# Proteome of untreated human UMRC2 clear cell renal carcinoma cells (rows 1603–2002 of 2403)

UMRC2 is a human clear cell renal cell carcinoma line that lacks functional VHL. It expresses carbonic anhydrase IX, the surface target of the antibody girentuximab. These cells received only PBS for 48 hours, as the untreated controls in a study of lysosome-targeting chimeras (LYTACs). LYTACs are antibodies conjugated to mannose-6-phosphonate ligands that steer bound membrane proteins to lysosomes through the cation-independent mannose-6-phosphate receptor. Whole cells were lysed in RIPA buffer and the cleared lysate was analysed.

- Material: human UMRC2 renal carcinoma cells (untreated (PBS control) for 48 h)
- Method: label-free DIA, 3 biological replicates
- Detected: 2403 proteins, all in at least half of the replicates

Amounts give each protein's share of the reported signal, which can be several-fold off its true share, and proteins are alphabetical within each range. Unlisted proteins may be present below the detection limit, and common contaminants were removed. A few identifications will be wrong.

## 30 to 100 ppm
- AASDHPPT L-aminoadipate-semialdehyde dehydrogenase-phosphopantetheinyl transferase
- AFDN Afadin
- AGL Glycogen debranching enzyme
- AGPAT5 1-acyl-sn-glycerol-3-phosphate acyltransferase epsilon
- AK1 Adenylate kinase isoenzyme 1
- ANXA13 Annexin A13
- AP2A2 AP-2 complex subunit alpha-2
- ARMT1 Damage-control phosphatase ARMT1
- ARSL Arylsulfatase L
- ATG3 Ubiquitin-like-conjugating enzyme ATG3
- B2M Beta-2-microglobulin
- BOP1 Ribosome biogenesis protein BOP1
- CRKL Crk-like protein
- CRTAP Cartilage-associated protein
- CUL5 Cullin-5
- CYB5B Cytochrome b5 type B
- DARS2 Aspartate--tRNA ligase, mitochondrial
- DDX23 Probable ATP-dependent RNA helicase DDX23
- DIABLO Diablo IAP-binding mitochondrial protein
- DLG1 Disks large homolog 1
- DNAJC11 DnaJ homolog subfamily C member 11
- ELP3 Elongator complex protein 3
- ERI1 3'-5' exoribonuclease 1
- ESYT2 Extended synaptotagmin-2
- FAM98A Protein FAM98A
- FKBP8 Peptidyl-prolyl cis-trans isomerase FKBP8
- FLOT1 Flotillin-1
- FMNL2 Formin-like protein 2
- FRYL Protein furry homolog-like
- G3BP2 Ras GTPase-activating protein-binding protein 2
- GALK1 Galactokinase
- GALNT2 Polypeptide N-acetylgalactosaminyltransferase 2
- GAMT Guanidinoacetate N-methyltransferase
- GBA1 Lysosomal acid glucosylceramidase
- GFUS GDP-L-fucose synthase
- GGH Gamma-glutamyl hydrolase
- GNB1 Guanine nucleotide-binding protein G(I)/G(S)/G(T) subunit beta-1
- HDAC1 Histone deacetylase 1
- IL18 Interleukin-18
- IMPDH1 Inosine-5'-monophosphate dehydrogenase 1
- LARP4B La-related protein 4B
- LEMD2 LEM domain-containing protein 2
- MIX23 Protein MIX23
- MRM3 rRNA methyltransferase 3, mitochondrial
- MRPL13 Large ribosomal subunit protein uL13m
- MRPL3 Large ribosomal subunit protein uL3m
- MRPL43 Large ribosomal subunit protein mL43
- MRPL44 Large ribosomal subunit protein mL44
- MRPS7 Small ribosomal subunit protein uS7m
- MYDGF Myeloid-derived growth factor
- NAT10 RNA cytidine acetyltransferase
- NCSTN Nicastrin
- NDRG3 Protein NDRG3
- NELFCD Negative elongation factor C/D
- NIPSNAP2 Protein NipSnap homolog 2
- NMD3 60S ribosomal export protein NMD3
- OPA1 Dynamin-like GTPase OPA1, mitochondrial
- OSBP Oxysterol-binding protein 1
- PARP4 Protein mono-ADP-ribosyltransferase PARP4
- PBDC1 Protein PBDC1
- PDLIM1 PDZ and LIM domain protein 1
- PDZD11 PDZ domain-containing protein 11
- PGM3 Phosphoacetylglucosamine mutase
- PPP6C Serine/threonine-protein phosphatase 6 catalytic subunit
- PRPS1 Ribose-phosphate pyrophosphokinase 1
- PTGFRN Prostaglandin F2 receptor negative regulator
- RAB13 Ras-related protein Rab-13
- RAB3GAP1 Rab3 GTPase-activating protein catalytic subunit
- RAB3GAP2 Rab3 GTPase-activating protein non-catalytic subunit
- RANBP3 Ran-binding protein 3
- SAR1B Small COPII coat GTPase SAR1B
- SEC23IP SEC23-interacting protein
- SGSH N-sulphoglucosamine sulphohydrolase
- SKIC2 Superkiller complex protein 2
- SMC3 Structural maintenance of chromosomes protein 3
- STXBP3 Syntaxin-binding protein 3
- THOC6 THO complex subunit 6
- TMED7 Transmembrane emp24 domain-containing protein 7
- TMEM14C Transmembrane protein 14C
- TNPO3 Transportin-3
- TPK1 Thiamine pyrophosphokinase 1
- TRIP12 E3 ubiquitin-protein ligase TRIP12
- TSG101 Tumor susceptibility gene 101 protein
- UGT2A3 UDP-glucuronosyltransferase 2A3
- UNC45A Protein unc-45 homolog A
- WASHC5 WASH complex subunit 5

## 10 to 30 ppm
- AAK1 AP2-associated protein kinase 1
- AAMP Angio-associated migratory cell protein
- AARSD1 Alanyl-tRNA editing protein Aarsd1
- ABCB1 ATP-dependent translocase ABCB1
- ABCC1 Multidrug resistance-associated protein 1
- ABCC4 ATP-binding cassette sub-family C member 4
- ABHD12 Lysophosphatidylserine lipase ABHD12
- ACAA1 3-ketoacyl-CoA thiolase, peroxisomal
- ACADS Short-chain specific acyl-CoA dehydrogenase, mitochondrial
- ACBD3 Golgi resident protein GCP60
- ACBD5 Acyl-CoA-binding domain-containing protein 5
- ACIN1 Apoptotic chromatin condensation inducer in the nucleus
- ACSL4 Long-chain-fatty-acid--CoA ligase 4
- AGFG1 Arf-GAP domain and FG repeat-containing protein 1
- AK6 Adenylate kinase isoenzyme 6
- AKAP12 A-kinase anchor protein 12
- AKR7A2 Aflatoxin B1 aldehyde reductase member 2
- ALDH5A1 Succinate-semialdehyde dehydrogenase, mitochondrial
- AMACR Alpha-methylacyl-CoA racemase
- AMPD2 AMP deaminase 2
- ANKHD1 Ankyrin repeat and KH domain-containing protein 1
- AP1S1 AP-1 complex subunit sigma-1A
- AP3M1 AP-3 complex subunit mu-1
- APOO MICOS complex subunit MIC26
- ARAP1 Arf-GAP with Rho-GAP domain, ANK repeat and PH domain-containing protein 1
- ARFIP1 Arfaptin-1
- ATM Serine-protein kinase ATM
- ATP13A1 Endoplasmic reticulum transmembrane helix translocase
- ATP5PF ATP synthase peripheral stalk subunit F6, mitochondrial
- ATP6AP1 V-type proton ATPase subunit S1
- ATP6V1H V-type proton ATPase subunit H
- ATXN2 Ataxin-2
- BAZ1B Tyrosine-protein kinase BAZ1B
- BDH2 Dehydrogenase/reductase SDR family member 6
- BID BH3-interacting domain death agonist
- BYSL Bystin
- CCDC47 PAT complex subunit CCDC47
- CD44 CD44 antigen
- CDH6 Cadherin-6
- CDK2 Cyclin-dependent kinase 2
- CDK5RAP3 CDK5 regulatory subunit-associated protein 3
- CDK6 Cyclin-dependent kinase 6
- CEBPZ CCAAT/enhancer-binding protein zeta
- CEMIP2 Cell surface hyaluronidase CEMIP2
- CFAP20 Cilia- and flagella-associated protein 20
- CFL2 Cofilin-2
- CHDH Choline dehydrogenase, mitochondrial
- CLCN7 H(+)/Cl(-) exchange transporter 7
- CNBP CCHC-type zinc finger nucleic acid binding protein
- CNOT3 CCR4-NOT transcription complex subunit 3
- CNP 2',3'-cyclic-nucleotide 3'-phosphodiesterase
- COA6 Cytochrome c oxidase assembly factor 6 homolog
- COL4A2 Collagen alpha-2(IV) chain
- COMT Catechol O-methyltransferase
- COPZ1 Coatomer subunit zeta-1
- CPPED1 Serine/threonine-protein phosphatase CPPED1
- CSRP2 Cysteine and glycine-rich protein 2
- CSTF2 Cleavage stimulation factor subunit 2
- CTBP2 C-terminal-binding protein 2
- CTNNBL1 Beta-catenin-like protein 1
- CTPS2 CTP synthase 2
- DAB2 Disabled homolog 2
- DCPS m7GpppX diphosphatase
- DCTD Deoxycytidylate deaminase
- DDX27 Probable ATP-dependent RNA helicase DDX27
- DERA Deoxyribose-phosphate aldolase
- DFFA DNA fragmentation factor subunit alpha
- DHRS7 Dehydrogenase/reductase SDR family member 7
- DHRS7B Dehydrogenase/reductase SDR family member 7B
- DHX36 ATP-dependent DNA/RNA helicase DHX36
- DIP2B Disco-interacting protein 2 homolog B
- DMTN Dematin
- DNAJB4 DnaJ homolog subfamily B member 4
- DNAJC8 DnaJ homolog subfamily C member 8
- DNAJC9 DnaJ homolog subfamily C member 9
- DNM3 Dynamin-3
- EHD4 EH domain-containing protein 4
- EIF1 Eukaryotic translation initiation factor 1
- EIF2B4 Translation initiation factor eIF2B subunit delta
- EIF2B5 Translation initiation factor eIF2B subunit epsilon
- EIF3H Eukaryotic translation initiation factor 3 subunit H
- EIF4A2 Eukaryotic initiation factor 4A-II
- ELOVL1 Very long chain fatty acid elongase 1
- EMD Emerin
- EPS15L1 Epidermal growth factor receptor substrate 15-like 1
- ERAL1 GTPase Era, mitochondrial
- ERGIC1 Endoplasmic reticulum-Golgi intermediate compartment protein 1
- EXOSC6 Exosome complex component MTR3
- F11R Junctional adhesion molecule A
- FAHD1 Oxaloacetate tautomerase FAHD1, mitochondrial
- FAM3C Protein FAM3C
- FHL1 Four and a half LIM domains protein 1
- FHL2 Four and a half LIM domains protein 2
- FIP1L1 Pre-mRNA 3'-end-processing factor FIP1
- FIS1 Mitochondrial fission 1 protein
- FOXK1 Forkhead box protein K1
- FOXRED1 FAD-dependent oxidoreductase domain-containing protein 1
- FTH1 Ferritin heavy chain
- FTSJ3 pre-rRNA 2'-O-ribose RNA methyltransferase FTSJ3
- GEMIN5 Gem-associated protein 5
- GET4 Golgi to ER traffic protein 4 homolog
- GGCT Gamma-glutamylcyclotransferase
- GIPC1 PDZ domain-containing protein GIPC1
- GMPPA Mannose-1-phosphate guanylyltransferase regulatory subunit alpha
- GOLGA2 Golgin subfamily A member 2
- GOLIM4 Golgi integral membrane protein 4
- GOLPH3 Golgi phosphoprotein 3
- GOLT1B Vesicle transport protein GOT1B
- GRB14 Growth factor receptor-bound protein 14
- HBS1L HBS1-like protein
- HDGFL2 Hepatoma-derived growth factor-related protein 2
- HDHD5 Haloacid dehalogenase-like hydrolase domain-containing 5
- HEBP2 Heme-binding protein 2
- HIBCH 3-hydroxyisobutyryl-CoA hydrolase, mitochondrial
- HIP1R Huntingtin-interacting protein 1-related protein
- HLA-A HLA class I histocompatibility antigen, A alpha chain
- IGBP1 Immunoglobulin-binding protein 1
- IK Protein Red
- IKBKB Inhibitor of nuclear factor kappa-B kinase subunit beta
- ILK Scaffold protein ILK
- IQGAP2 Ras GTPase-activating-like protein IQGAP2
- ITGA6 Integrin alpha-6
- ITPR3 Inositol 1,4,5-trisphosphate-gated calcium channel ITPR3
- KDELR1 ER lumen protein-retaining receptor 1
- KIF21A Kinesin-like protein KIF21A
- KLC1 Kinesin light chain 1
- KPNA3 Importin subunit alpha-4
- KRR1 KRR1 small subunit processome component homolog
- L3HYPDH Trans-3-hydroxy-L-proline dehydratase
- LAMTOR1 Ragulator complex protein LAMTOR1
- LARP7 La-related protein 7
- LAS1L Ribosomal biogenesis protein LAS1L
- LGALS8 Galectin-8
- LSM4 U6 snRNA-associated Sm-like protein LSm4
- LYAR Cell growth-regulating nucleolar protein
- LZTFL1 Leucine zipper transcription factor-like protein 1
- MAGED2 Melanoma-associated antigen D2
- MAN2A1 Alpha-mannosidase 2
- MARCHF5 E3 ubiquitin-protein ligase MARCHF5
- MBOAT7 Membrane-bound acylglycerophosphatidylinositol O-acyltransferase MBOAT7
- ME2 NAD-dependent malic enzyme, mitochondrial
- MEAK7 MTOR-associated protein MEAK7
- MESD LRP chaperone MESD
- MFAP1 Microfibrillar-associated protein 1
- MINPP1 Multiple inositol polyphosphate phosphatase 1
- MIPEP Mitochondrial intermediate peptidase
- MKI67 Proliferation marker protein Ki-67
- MMAB Corrinoid adenosyltransferase MMAB
- MON2 Protein MON2 homolog
- MPC2 Mitochondrial pyruvate carrier 2
- MPDU1 Mannose-P-dolichol utilization defect 1 protein
- MRPL15 Large ribosomal subunit protein uL15m
- MRPL17 Large ribosomal subunit protein bL17m
- MRPL2 Large ribosomal subunit protein uL2m
- MRPL24 Large ribosomal subunit protein uL24m
- MRPL28 Large ribosomal subunit protein bL28m
- MRPL38 Large ribosomal subunit protein mL38
- MRPL46 Large ribosomal subunit protein mL46
- MRPS18B Small ribosomal subunit protein mS40
- MRPS27 Small ribosomal subunit protein mS27
- MRPS5 Small ribosomal subunit protein uS5m
- MSMO1 Methylsterol monooxygenase 1
- MTX1 Metaxin-1
- MYO15B Unconventional myosin-XVB
- NAGK N-acetyl-D-glucosamine kinase
- NCOA5 Nuclear receptor coactivator 5
- NDUFAF3 NADH dehydrogenase [ubiquinone] 1 alpha subcomplex assembly factor 3
- NDUFB10 NADH dehydrogenase [ubiquinone] 1 beta subcomplex subunit 10
- NDUFS5 NADH dehydrogenase [ubiquinone] iron-sulfur protein 5
- NDUFS6 NADH dehydrogenase [ubiquinone] iron-sulfur protein 6, mitochondrial
- NELFB Negative elongation factor B
- NFU1 NFU1 iron-sulfur cluster scaffold homolog, mitochondrial
- NIBAN1 Protein Niban 1
- NIFK MKI67 FHA domain-interacting nucleolar phosphoprotein
- NIP7 60S ribosome subunit biogenesis protein NIP7 homolog
- NOL11 Nucleolar protein 11
- NOL6 Nucleolar protein 6
- NOLC1 Nucleolar and coiled-body phosphoprotein 1
- NOP16 Nucleolar protein 16
- NR3C1 Glucocorticoid receptor
- NRBP1 Nuclear receptor-binding protein
- NSA2 Ribosome biogenesis protein NSA2 homolog
- NUDCD2 NudC domain-containing protein 2
- NUDT9 ADP-ribose pyrophosphatase, mitochondrial
- NUFIP2 FMR1-interacting protein NUFIP2
- NUP35 Nucleoporin NUP35
- NUP37 Nucleoporin Nup37
- NUP54 Nucleoporin p54
- NUP58 Nucleoporin p58/p45
- OGFR Opioid growth factor receptor
- PANK4 4'-phosphopantetheine phosphatase
- PCCA Propionyl-CoA carboxylase alpha chain, mitochondrial
- PIP4K2A Phosphatidylinositol 5-phosphate 4-kinase type-2 alpha
- PLAA Phospholipase A-2-activating protein
- PLRG1 Pleiotropic regulator 1
- PLXNB2 Plexin-B2
- PMM2 Phosphomannomutase 2
- PNPO Pyridoxine-5'-phosphate oxidase
- POGLUT3 Protein O-glucosyltransferase 3
- POLD2 DNA polymerase delta subunit 2
- POLD3 DNA polymerase delta subunit 3
- POLDIP3 Polymerase delta-interacting protein 3
- POLR1C DNA-directed RNA polymerases I and III subunit RPAC1
- POLR1G DNA-directed RNA polymerase I subunit RPA34
- PPIL1 Peptidyl-prolyl cis-trans isomerase-like 1
- PPP4R1 Serine/threonine-protein phosphatase 4 regulatory subunit 1
- PREP Prolyl endopeptidase
- PRKAA1 5'-AMP-activated protein kinase catalytic subunit alpha-1
- PRKAG1 5'-AMP-activated protein kinase subunit gamma-1
- PRKAR2A cAMP-dependent protein kinase type II-alpha regulatory subunit
- PRPF31 U4/U6 small nuclear ribonucleoprotein Prp31
- PRPSAP2 Phosphoribosyl pyrophosphate synthase-associated protein 2
- PRRC2A Protein PRRC2A
- PRRC2C Protein PRRC2C
- PSIP1 PC4 and SFRS1-interacting protein
- PSMB8 Proteasome subunit beta type-8
- PTPRK Receptor-type tyrosine-protein phosphatase kappa
- PTRH2 Peptidyl-tRNA hydrolase 2, mitochondrial
- PUM3 Pumilio homolog 3
- PUS1 Pseudouridylate synthase 1 homolog
- PUS7 Pseudouridylate synthase 7 homolog
- PWP2 Periodic tryptophan protein 2 homolog
- PYCR1 Pyrroline-5-carboxylate reductase 1, mitochondrial
- PYM1 Partner of Y14 and mago
- QSOX2 Sulfhydryl oxidase 2
- RAB5B Ras-related protein Rab-5B
- RAB9A Ras-related protein Rab-9A
- RALA Ras-related protein Ral-A
- RAP1B Ras-related protein Rap-1b
- RASA1 Ras GTPase-activating protein 1
- RBPMS RNA-binding protein with multiple splicing
- RDH14 Retinol dehydrogenase 14
- RELN Reelin
- RIF1 Telomere-associated protein RIF1
- RIPK2 Receptor-interacting serine/threonine-protein kinase 2
- RP2 Protein XRP2
- RPAP3 RNA polymerase II-associated protein 3
- RPF2 Ribosome production factor 2 homolog
- RPRD1B Regulation of nuclear pre-mRNA domain-containing protein 1B
- RUFY1 RUN and FYVE domain-containing protein 1
- SAP30BP SAP30-binding protein
- SART1 U4/U6.U5 tri-snRNP-associated protein 1
- SCAMP1 Secretory carrier-associated membrane protein 1
- SCYL2 SCY1-like protein 2
- SDC1 Syndecan-1
- SEC16A Protein transport protein Sec16A
- SEC63 Translocation protein SEC63 homolog
- SEPHS1 Selenide, water dikinase 1
- SEPTIN8 Septin-8
- SERPINE2 Glia-derived nexin
- SF3B4 Splicing factor 3B subunit 4
- SF3B6 Splicing factor 3B subunit 6
- SKIC3 Superkiller complex protein 3
- SLC3A1 Amino acid transporter heavy chain SLC3A1
- SLCO4C1 Solute carrier organic anion transporter family member 4C1
- SMARCC2 SWI/SNF complex subunit SMARCC2
- SMARCE1 SWI/SNF-related matrix-associated actin-dependent regulator of chromatin subfamily E member 1
- SMC1A Structural maintenance of chromosomes protein 1A
- SNAP23 Synaptosomal-associated protein 23
- SNX4 Sorting nexin-4
- SNX6 Sorting nexin-6
- SPATS2 Spermatogenesis-associated serine-rich protein 2
- SPATS2L SPATS2-like protein
- SRP19 Signal recognition particle 19 kDa protein
- SRPK2 SRSF protein kinase 2
- SRRM1 Serine/arginine repetitive matrix protein 1
- SRSF5 Serine/arginine-rich splicing factor 5
- STK26 Serine/threonine-protein kinase 26
- SUGP2 SURP and G-patch domain-containing protein 2
- SULT1C2 Sulfotransferase 1C2
- SUPT5H Transcription elongation factor SPT5
- SUPV3L1 ATP-dependent RNA helicase SUPV3L1, mitochondrial
- SURF1 Surfeit locus protein 1
- SYAP1 Synapse-associated protein 1
- SYMPK Symplekin
- TACO1 Translational activator of cytochrome c oxidase 1
- TAX1BP3 Tax1-binding protein 3
- TBL2 Transducin beta-like protein 2
- TBL3 Transducin beta-like protein 3
- TFB1M Dimethyladenosine transferase 1, mitochondrial
- TFB2M Dimethyladenosine transferase 2, mitochondrial
- THOC1 THO complex subunit 1
- THOC3 THO complex subunit 3
- TK1 Thymidine kinase, cytosolic
- TMEM167A Protein kish-A
- TMEM192 Transmembrane protein 192
- TMEM70 Transmembrane protein 70, mitochondrial
- TMT1A Thiol S-methyltransferase TMT1A
- TNKS1BP1 182 kDa tankyrase-1-binding protein
- TOMM34 Mitochondrial import receptor subunit TOM34
- TRMT6 tRNA (adenine(58)-N(1))-methyltransferase non-catalytic subunit TRM6
- TTC39A Tetratricopeptide repeat protein 39A
- TUBB2A Tubulin beta-2A chain
- TUBG1 Tubulin gamma-1 chain
- TXNL1 Thioredoxin-like protein 1
- UBA5 Ubiquitin-like modifier-activating enzyme 5
- UBE3C Ubiquitin-protein ligase E3C
- UBTF Nucleolar transcription factor 1
- UFL1 E3 UFM1-protein ligase 1
- USP24 Ubiquitin carboxyl-terminal hydrolase 24
- USP39 Ubiquitin carboxyl-terminal hydrolase 39
- VAMP2/VAMP3 Vesicle-associated membrane protein 2
- VAPB Vesicle-associated membrane protein-associated protein B/C
- VAV2 Guanine nucleotide exchange factor VAV2
- VCAN Versican core protein
- VCPIP1 Deubiquitinating protein VCPIP1
- WBP11 WW domain-binding protein 11
- WDR12 Ribosome biogenesis protein WDR12
- WDR36 WD repeat-containing protein 36
- YBX1 Y-box-binding protein 1
- YKT6 Synaptobrevin homolog YKT6
- ZC3HC1 Zinc finger C3HC-type protein 1
- ZMPSTE24 CAAX prenyl protease 1 homolog
- ZPR1 Zinc finger protein ZPR1